## Xenopus tropicalis ckb (creatine kinase) [Q28GS7]

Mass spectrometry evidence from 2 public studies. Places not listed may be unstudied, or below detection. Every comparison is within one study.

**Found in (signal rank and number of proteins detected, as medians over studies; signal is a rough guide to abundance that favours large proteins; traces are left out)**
* back skin | rank 33 of 2100 (1 study)
* embryo | rank 38 of 1900 (1 study)
* toe tip | rank 180 of 2300 (1 study)
* toe tip with claw | rank 310 of 2100 (1 study)

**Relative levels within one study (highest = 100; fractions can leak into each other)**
* back skin 100, toe tip 14, toe tip with claw 9

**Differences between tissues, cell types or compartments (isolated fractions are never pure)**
* Xenopus tropicalis; clawless outer toe tips vs back skin: 8.3-fold lower (n=3)
* Xenopus tropicalis; clawed inner toe tips vs back skin: 9-fold lower (n=3)